## Atp13a1 (Endoplasmic reticulum transmembrane helix translocase), Mus musculus (entries 1 to 184 of 369)

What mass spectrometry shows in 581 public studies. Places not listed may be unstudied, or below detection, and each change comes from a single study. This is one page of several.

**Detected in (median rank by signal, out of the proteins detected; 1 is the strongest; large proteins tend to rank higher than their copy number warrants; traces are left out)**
• colon epithelium (Mus musculus with Citrobacter rodentium); #370 of 6300 (1 study)
• KP-1 cells; #370 of 3600 (1 study)
• B16-F10 cells; #600 of 7400 (1 study)
• NSC-34 cells; #570 of 6300 (1 study)
• submandibular gland; #460 of 3900 (1 study)
• RAW264.7 cells (Mus musculus with Streptococcus suis); #450 of 2800 (1 study)
• B16 cells; #640 of 5600 (1 study)
• colon epithelial cells; #650 of 4700 (5 studies, 380 to 980)
• pancreas; #660 of 4800 (4 studies, 220 to 1000)
• MutuDC cells; #770 of 6400 (1 study)
• Paneth cells (Mus musculus with Salmonella enterica); #650 of 4600 (1 study)
• embryo head; #830 of 7400 (1 study)
• KPK cells; #590 of 3700 (1 study)
• gastric epithelial cells; #660 of 4400 (1 study)
• mini-oocytes; #780 of 6000 (1 study)
• Paneth cells; #700 of 4600 (1 study)
• neural stem cells; #840 of 6500 (2 studies, 450 to 1200)
• MIN6 cells; #810 of 5600 (2 studies, 690 to 930)
• N9 microglia; #920 of 6300 (1 study)
• MH22a cells; #990 of 6300 (1 study)
• ML-1 cells; #1100 of 7000 (1 study)
• cortical astrocytes; #1000 of 6500 (1 study)
• lacrimal gland; #490 of 1500 (1 study)
• sublingual gland; #810 of 3900 (1 study)
• fibroblasts; #1100 of 6400 (2 studies, 970 to 1100)
• cerebral microvessels; #640 of 2300 (1 study)
• visceral adipose tissue; #1300 of 8700 (1 study)
• subcutaneous adipose tissue; #1300 of 8700 (1 study)
• lung fibroblasts; #1200 of 7100 (1 study)
• activated CD4+ T cells; #980 of 4600 (2 studies, 800 to 1200)
• Neuro-2a cells; #1200 of 6900 (3 studies, 890 to 1900)
• LLC cells; #1100 of 5500 (1 study)
• Th17 cells; #1200 of 6000 (1 study)
• ileum; #1200 of 6100 (1 study)
• naive CD4+ T cells; #940 of 3800 (3 studies, 690 to 1500)
• spleen B cells; #1200 of 5900 (2 studies, 1100 to 1300)
• colon (Mus musculus with Citrobacter rodentium); #1100 of 4700 (1 study)
• pancreatic islets; #1300 of 7200 (4 studies, 740 to 1900)
• NCU10K cells; #950 of 3600 (1 study)
• Th2 cells; #1300 of 7200 (2 studies, 1200 to 1500)
• lymph node T cells; #1300 of 7000 (1 study)
• naive CD8+ T cells; #1100 of 4700 (2 studies, 910 to 1300)
• dorsal root ganglion; #1500 of 7900 (3 studies, 1300 to 1700)
• podocytes; #1200 of 5500 (2 studies, 1200 to 1300)
• LM3 cells; #1300 of 5800 (1 study)
• hepatocytes; #1200 of 4900 (4 studies, 340 to 1900)
• liver endothelial cells; #1100 of 4100 (1 study)
• thalamus; #1600 of 8800 (1 study)
• intestinal epithelial cells; #1500 of 7300 (1 study)
• preosteoclasts; #1300 of 5600 (1 study)
• CLU177 cells; #1100 of 4100 (1 study)
• hepatoma cells; #1600 of 8600 (1 study)
• liver sinusoidal endothelial cells; #1400 of 6500 (1 study)
• testis; #1300 of 5500 (8 studies, middle half 1100 to 1700)
• small intestine epithelium; #1200 of 4200 (2 studies, 1100 to 1200)
• proximal colon; #1400 of 5900 (1 study)
• pancreatic epithelial cells; #1300 of 5400 (1 study)
• spinal cord neural stem cells; #1300 of 5400 (1 study)
• activated B cells; #1600 of 7800 (2 studies, 1500 to 1700)
• alveolar type 2 cells; #1100 of 3700 (1 study)
• kidney tubules; #1400 of 6100 (2 studies, 1300 to 1600)
• cytotoxic T cells; #1500 of 6600 (5 studies, 930 to 1700)
• glomeruli; #1900 of 9700 (1 study)
• blood progenitor cells; #1700 of 8300 (1 study)
• 3T3-L1 adipocytes; #1100 of 3000 (1 study)
• lineage-negative bone marrow cells; #1200 of 4000 (1 study)
• osteoclasts; #1200 of 3400 (1 study)
• Y1 cells; #1100 of 3400 (1 study)
• sperm; #1300 of 4600 (2 studies, 1000 to 1700)
• E0771 cells; #1600 of 6000 (1 study)
• spinal cord macrophages; #1800 of 8400 (1 study)
• dorsal root ganglion macrophages; #870 of 1900 (1 study)
• forebrain; #1800 of 7600 (1 study)
• muscle satellite cells; #1000 of 2700 (1 study)
• tenocytes; #1600 of 6200 (1 study)
• distal colon; #1600 of 6000 (1 study)
• spinal cord stem cell cultures; #1400 of 4900 (1 study)
• macrophages; #1500 of 5500 (2 studies, 1200 to 1800)
• mIMCD-3 cells; #1400 of 4700 (1 study)
• bone marrow-derived dendritic cells (Mus musculus with Murine coronavirus); #1100 of 2600 (1 study)
• IMG microglial cells; #1900 of 7700 (2 studies, 1400 to 2400)
• cultured microglia; #1800 of 7000 (1 study)
• intestinal organoids; #1600 of 5300 (2 studies, 1000 to 2100)
• bEnd.3 cells; #1600 of 5300 (2 studies, 1500 to 1600)
• diaphragm; #1700 of 6100 (1 study)
• activated splenocytes; #1500 of 5000 (1 study)
• B cells; #1700 of 6000 (3 studies, 1400 to 1700)
• skin fibroblasts; #1600 of 5400 (1 study)
• pericytes; #1500 of 5000 (1 study)
• NIH-3T3 cells; #1600 of 5300 (6 studies, 860 to 2700)
• cecal submucosal edema; #990 of 2100 (1 study)
• pancreatic cancer organoids; #1600 of 5100 (1 study)
• natural killer cells; #1500 of 4600 (2 studies, 1200 to 1800)
• inhibitory forebrain neurons; #1400 of 3800 (1 study)
• lymph node fibroblastic reticular cells; #1200 of 2800 (1 study)
• lung adenocarcinoma cells; #1700 of 5500 (1 study)
• small intestine; #1800 of 6000 (2 studies, 1700 to 1800)
• immortalized bone marrow-derived macrophages; #1700 of 5700 (2 studies, 1700 to 1800)
• J774A.1 cells; #1800 of 5900 (1 study)
• gonadal white adipocytes; #2000 of 7600 (1 study)
• liver; #1700 of 5100 (77 studies, middle half 1200 to 2100)
• pancreatic cancer cells; #2000 of 7100 (1 study)
• AML cells; #1700 of 5600 (1 study)
• embryonic fibroblasts; #1700 of 5300 (24 studies, middle half 1300 to 2000)
• oocytes; #1600 of 4700 (2 studies, 970 to 2300)
• MEF cells; #1700 of 5100 (1 study)
• glomerular endothelial cells; #1500 of 4000 (1 study)
• kidney glomerulus; #2200 of 8800 (1 study)
• bone marrow-derived macrophages; #1700 of 5100 (11 studies, middle half 1100 to 2200)
• spermatogonia; #1900 of 5900 (2 studies, 1500 to 2300)
• lens; #1400 of 3100 (2 studies, 830 to 1900)
• mesangial cells; #1400 of 3500 (1 study)
• paw skin; #2000 of 6900 (2 studies, 1900 to 2200)
• alveolar macrophages; #1600 of 4000 (1 study)
• MPC3 cells; #1200 of 2500 (1 study)
• Ba/F3 cells; #1700 of 4900 (3 studies, 1200 to 1800)
• primary myoblasts; #1800 of 5000 (2 studies, 1200 to 2300)
• splenic red pulp macrophages; #2000 of 6400 (1 study)
• head; #1900 of 5800 (1 study)
• embryonic stem cells; #1800 of 5000 (23 studies, middle half 1500 to 2100)
• liver-recruited macrophages; #1700 of 4600 (1 study)
• anterior presomitic mesoderm; #2200 of 7500 (1 study)
• spleen; #2100 of 6600 (11 studies, middle half 1700 to 2700)
• hematopoietic progenitor cells; #2100 of 6600 (1 study)
• glomerulus; #1700 of 4200 (3 studies, 1300 to 1900)
• thymus; #2300 of 7800 (3 studies, 2000 to 3000)
• mixed forebrain culture; #1500 of 3300 (1 study)
• lung neutrophils; #1700 of 4200 (1 study)
• bone marrow inflammatory monocytes; #2100 of 6700 (1 study)
• BMA3.1A7 cells; #1900 of 5500 (1 study)
• ear dermis; #1200 of 2000 (1 study)
• T cells; #2100 of 6100 (3 studies, 1200 to 2600)
• bone marrow pro/pre-B cells; #1700 of 4200 (1 study)
• back skin dermis; #1100 of 1900 (1 study)
• bone marrow neutrophils; #1700 of 4100 (2 studies, 1400 to 2000)
• pluripotent stem cells; #2200 of 7000 (1 study)
• embryo; #2000 of 5400 (2 studies, 1600 to 2400)
• microglia; #2000 of 5600 (10 studies, middle half 1700 to 2100)
• cancer-associated fibroblasts; #2000 of 5500 (1 study)
• bone marrow monocytes; #1700 of 4100 (1 study)
• full-grown oocytes; #1700 of 3800 (2 studies, 1100 to 2200)
• Hoxb8-derived macrophages; #1900 of 5100 (2 studies, 1900 to 2000)
• stomach; #2400 of 7700 (3 studies, 1900 to 2600)
• heart; #1900 of 4700 (10 studies, middle half 1500 to 2900)
• pulmonary artery smooth muscle cells; #1300 of 2200 (1 study)
• forebrain excitatory neurons; #1900 of 4700 (1 study)
• leukemia stem cells; #2100 of 6100 (2 studies, 1800 to 2500)
• bone marrow-derived dendritic cells; #1500 of 2900 (2 studies, 1200 to 1700)
• preMegE bone marrow progenitors; #1800 of 4200 (1 study)
• intestine; #2400 of 7600 (3 studies, 1100 to 4300)
• Pfa1 cells; #1800 of 4100 (1 study)
• ovary; #2300 of 6900 (2 studies, 1500 to 3100)
• thoracic aorta; #2500 of 7900 (1 study)
• RAW264.7 cells; #2000 of 5300 (3 studies, 1500 to 2700)
• kidney; #2100 of 5500 (22 studies, middle half 1500 to 2500)
• astrocytes; #2300 of 6800 (2 studies, 1300 to 3400)
• cerebral cortex; #2300 of 6700 (8 studies, middle half 2000 to 3200)
• dentate gyrus; #1900 of 4700 (1 study)
• AML12 cells; #1800 of 4100 (3 studies, 1600 to 2000)
• colon; #1700 of 3700 (10 studies, middle half 1500 to 2100)
• epididymal white adipose tissue; #2200 of 6200 (3 studies, 1500 to 2500)
• CD4+ T cells; #2400 of 7100 (6 studies, 1100 to 3700)
• Hoxb8-FL cells; #1500 of 2600 (1 study)
• hippocampal neurons; #2500 of 7300 (2 studies, 2300 to 2600)
• lung tumor; #2000 of 5000 (2 studies, 1500 to 2600)
• marginal zone B cells; #2000 of 4900 (1 study)
• splenic marginal zone B cells; #2000 of 4900 (1 study)
• gastrocnemius muscle; #1900 of 4300 (2 studies, 1500 to 2200)
• late 1-cell embryo; #2100 of 5200 (2 studies, 1800 to 2400)
• peritoneal macrophages; #2400 of 6800 (1 study)
• muscle stem cells; #2200 of 5900 (2 studies, 2100 to 2400)
• cortical neurons; #2200 of 5500 (7 studies, 1400 to 2700)
• immortalized macrophages; #2100 of 4900 (1 study)
• quadriceps muscle; #1900 of 4200 (2 studies, 1700 to 2100)
• large intestine; #2500 of 7300 (1 study)
• C2C12 cells; #2300 of 6100 (2 studies, 2200 to 2400)
• somites; #2500 of 7500 (1 study)
• MII oocytes; #2100 of 5200 (2 studies, 1900 to 2400)
• tibialis anterior muscle; #1300 of 2000 (1 study)
• lung; #2300 of 6000 (16 studies, middle half 1900 to 2900)
• brown adipose tissue; #2000 of 4700 (8 studies, middle half 1600 to 2400)
• preCFU-E bone marrow progenitors; #2000 of 4400 (1 study)
• bone marrow; #2400 of 6200 (3 studies, 1700 to 3200)
• small cell lung cancer cells; #2300 of 5700 (1 study)